Mus musculus Coiled-coil domain-containing protein 102A (Ccdc102a) [Q3TMW1]

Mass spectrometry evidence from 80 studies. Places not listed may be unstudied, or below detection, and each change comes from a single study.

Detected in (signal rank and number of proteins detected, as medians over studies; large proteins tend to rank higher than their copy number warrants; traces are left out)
• fibroblasts — no. 1400 of 7900 (1 study)
• podocytes — no. 2500 of 7400 (1 study)
• MutuDC cells — no. 2400 of 6400 (1 study)
• mesangial cells — no. 1800 of 3500 (1 study)
• skin fibroblasts — no. 2300 of 5400 (1 study)
• tenocytes — no. 2500 of 6200 (1 study)
• calvarial osteoblasts — no. 2200 of 4800 (1 study)
• NIH-3T3 cells — no. 2600 of 6200 (4 studies, 2100 to 4400)
• embryonic fibroblasts — no. 2700 of 6400 (19 studies, middle half 2000 to 3300)
• pancreatic epithelial cells — no. 2500 of 5400 (1 study)
• sciatic nerve — no. 3100 of 7000 (3 studies, 2800 to 3100)
• C2C12 cells — no. 3200 of 7200 (1 study)
• kidney glomerulus — no. 3700 of 8800 (1 study)
• lung adenocarcinoma cells — no. 3000 of 5500 (1 study)
• spleen — no. 3500 of 7500 (3 studies, 3300 to 4000)
• cytotoxic T cells — no. 3300 of 6600 (1 study)
• cardiac outflow tract — no. 3300 of 6200 (1 study)
• mIMCD3 cells — no. 3100 of 5500 (1 study)
• heart — no. 3000 of 4900 (1 study)
• striatum — no. 3800 of 7800 (1 study)
• CGR8 cells — no. 3400 of 6000 (1 study)
• C2C12 myotubes — no. 3300 of 5400 (2 studies, 1900 to 4600)
• glomeruli — no. 4600 of 9700 (1 study)
• aorta — no. 3300 of 4800 (1 study)
• kidney — no. 4200 of 7500 (2 studies, 3400 to 5100)
• brain endothelial cells — no. 4300 of 7200 (1 study)
• muscle stem cells — no. 4200 of 6900 (1 study)
• lung fibroblasts — no. 4400 of 7100 (1 study)
• skeletal muscle — no. 4500 of 7500 (2 studies, 4000 to 5100)
• diaphragm — no. 4100 of 6100 (1 study)
• glomerulus — no. 4200 of 6300 (3 studies, 2300 to 4200)
• splenic red pulp macrophages — no. 4200 of 6400 (1 study)
• lung — no. 4400 of 6600 (5 studies, 1600 to 6600)
• thoracic aorta — no. 4900 of 7900 (1 study)
• B16-F10 cells — no. 4800 of 7400 (1 study)
• dorsal root ganglion — no. 5400 of 8800 (2 studies, 4400 to 6500)
• somites — no. 5000 of 7500 (1 study)
• anterior presomitic mesoderm — no. 5100 of 7500 (1 study)
• spinal cord stem cell cultures — no. 5300 of 7700 (1 study)
• blood progenitor cells — no. 5600 of 8300 (1 study)

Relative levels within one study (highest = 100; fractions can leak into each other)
• mesangial cells 100, glomerular endothelial cells 23

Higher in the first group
• Acly shRNA knockdown vs control [mouse C3H10T1/2 cells]: 2x (n=3)
• Hpb infection (day 14) vs naive, in mast cell ST2 cKO mice [duodenum of adult MCPT5Cre x ST2f/f mast cell ST2 conditional knockout mice]: quantified only in cKO infected (n=4)
• liver-specific Uox knockout vs control [kidney of mice with hepatocyte-specific Uox deletion and control mice]: quantified only in Uox cko (n=6)
• CCl4 vs olive oil control [liver of male C57BL/6 mice]: 2.3x (n=3)
• 32 °C vs 37 °C, both in 350 mOsm/l medium [quiescent primary lung fibroblasts from mice, grown to confluence in culture]: 1.4x (n=2)
• Ndufs4 knockout vs non-targeting control [allograft tumors of mouse melanoma cells grown in C57BL/6 mice]: 1.6x (n=4)

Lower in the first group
• CD3/CD28 stimulation for 48 h vs not stimulated, Foxk1 knockout [CD8+ T cells from wild-type mice]: 2x (n=4)
• CYLD-deficient vs wild-type, day 4 of reprogramming [mouse embryonic fibroblasts and early iPSC colonies during reprogramming with Yamanaka factors]: 1.9x (n=3)
• day 3 vs day 0 of reprogramming, wild-type [mouse embryonic fibroblasts and early iPSC colonies during reprogramming with Yamanaka factors]: 3.3x (n=3)
• day 3 vs day 0 of reprogramming, CYLD-deficient [mouse embryonic fibroblasts and early iPSC colonies during reprogramming with Yamanaka factors]: 4.9x (n=3)
• Clpp knockout vs control, both with non-targeting siRNA [immortalized mouse embryonic fibroblasts]: quantified only in control (n=3)
• Lonp1 siRNA knockdown (48 h) vs non-targeting siRNA [immortalized mouse embryonic fibroblasts]: quantified only in control (n=3)
• 4 weeks vs 1 week of age [kidney of C57BL/6J mice]: 3.2x (n=10)
• NPLC0393 vs no NPLC0393, both with CCl4 [liver of male C57BL/6 mice]: 1.9x (n=3)
• CpG vs mock [MutuDC dendritic cell line from mouse]: 1.7x (n=3)
• 24 h 2D culture of primary hepatocytes vs whole liver [primary hepatocytes isolated from liver of adult male C57BL/6NTac mice and 2D-cultured vs liver of adult male C57BL/6NTac mice]: quantified only in Liver (n=8)
• 14-week-old vs 4-week-old females [sciatic nerve of C57BL/6J mice]: 1.5x (n=3)
• hypoxia vs normoxia, wild type [murine T cells]: 1.9x (n=4)

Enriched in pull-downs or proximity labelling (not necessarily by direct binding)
• astrocyte TurboID pull-down vs tdTomato control pull-down, both PBS-injected [streptavidin pull-downs of biotinylated proteins from cortex of adult mice with astrocyte-specific AAV expression]: quantified only in TurboID PBS (n=3)
• astrocyte TurboID pull-down vs tdTomato control pull-down, both LPS-injected [streptavidin pull-downs of biotinylated proteins from cortex of adult mice with astrocyte-specific AAV expression]: quantified only in TurboID LPS (n=3)
• cilia-targeted BioID2 vs BioID2 alone, both wild type [streptavidin pull-downs from biotin-labelled mouse IMCD3 cells]: quantified only in cilia-BioID2 WT (n=6, technical repeats)
• BIN1 isoform 1-TurboID vs cytosolic TurboID proximity labeling [streptavidin pull-downs of TurboID-biotinylated proteins from mouse N2a neuroblastoma cells stably expressing TurboID, labelled with 50 µM biotin for 30 min]: 2.1x (n=3)
• MCM2-TurboID pull-down vs control [streptavidin pull-downs of biotinylated proteins from S-phase synchronized mouse NIH3T3 cells]: quantified only in MCM2 (n=2)
• POLE3-TurboID pull-down vs control [streptavidin pull-downs of biotinylated proteins from S-phase synchronized mouse NIH3T3 cells]: quantified only in POLE3 (n=2)
• POLE4-TurboID pull-down vs control [streptavidin pull-downs of biotinylated proteins from S-phase synchronized mouse NIH3T3 cells]: quantified only in POLE4 (n=2)

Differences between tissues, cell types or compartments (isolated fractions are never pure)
• mesangial cells vs endothelial cells [Mus musculus]: 3.5x higher (n=5)

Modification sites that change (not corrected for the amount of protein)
• S12 phosphorylation (Q3TMW1): dexamethasone vs untreated, both insulin-stimulated [mouse 3T3-L1 adipocytes differentiated in culture]: 2.7x lower (n=4)
• S12 phosphorylation (Q3TMW1): dexamethasone vs untreated, both unstimulated [mouse 3T3-L1 adipocytes differentiated in culture]: 3.2x lower (n=4)
• S12 phosphorylation (Q3TMW1): 32 °C vs 37 °C, both in 350 mOsm/l medium [quiescent primary lung fibroblasts from mice, grown to confluence in culture]: 2.3x higher (n=2)
• S12 phosphorylation (Q3TMW1): day 3 vs day 1 after plating, Erk1 R84H [mouse NIH3T3 cell clones stably expressing human Erk1]: 3.2x lower (n=3)
• S12 phosphorylation (Q3TMW1): day 3 vs day 1 after plating, Erk1 R84S [mouse NIH3T3 cell clones stably expressing human Erk1]: 2.6x lower (n=3)
• S26 phosphorylation (Q3TMW1): insulin (100 nM, 10 min) vs no insulin, in MPQ-treated cells [mouse 3T3-L1 adipocytes differentiated in culture]: 1.6x higher (n=4)
• S26 phosphorylation (UID87580): 0.1 Gy X-rays vs unirradiated, 0.5 h after irradiation [mouse IB10 embryonic stem cells]: 2.8x higher (n=6)
• S26 and/or S28 phosphorylation (Q3TMW1): Ybx1 shRNA knockdown vs non-targeting shRNA [mouse Ba/F3 pro-B cells expressing JAK2 V617F]: quantified only in Ybx1 knockdown (n=4)
• S28 phosphorylation (Q3TMW1): dexamethasone vs untreated, both insulin-stimulated [mouse 3T3-L1 adipocytes differentiated in culture]: 2.4x lower (n=4)
• S28 phosphorylation (Q3TMW1): dexamethasone vs untreated, both unstimulated [mouse 3T3-L1 adipocytes differentiated in culture]: 2.7x lower (n=4)
• S28 phosphorylation (Q3TMW1): 32 °C vs 37 °C, both in 350 mOsm/l medium [quiescent primary lung fibroblasts from mice, grown to confluence in culture]: 1.7x higher (n=2)